## C4B63_18g1144c (Succinate dehydrogenase cytochrome B subunit) in Trypanosoma cruzi

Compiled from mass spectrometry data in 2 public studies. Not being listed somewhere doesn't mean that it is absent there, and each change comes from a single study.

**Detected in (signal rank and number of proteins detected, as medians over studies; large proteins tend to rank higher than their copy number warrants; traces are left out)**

trypomastigotes | rank 980 of 2300 (1 study)
cultured cells | rank 1700 of 3200 (1 study)
cultured cells (Trypanosoma cruzi with Rattus norvegicus) | rank 1800 of 3100 (1 study)

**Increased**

metacyclic trypomastigotes vs epimastigotes, in Trypanosoma cruzi Sylvio X10 metacyclic trypomastigotes purified from culture vs Trypanosoma cruzi Sylvio X10 epimastigotes from axenic culture: 1.9-fold (n=4)
cell-derived trypomastigotes vs epimastigotes, in Trypanosoma cruzi Sylvio X10 cell culture-derived trypomastigotes from infected H9-C2 cardiomyocyte cultures vs Trypanosoma cruzi Sylvio X10 epimastigotes from axenic culture: 1.5-fold (n=4)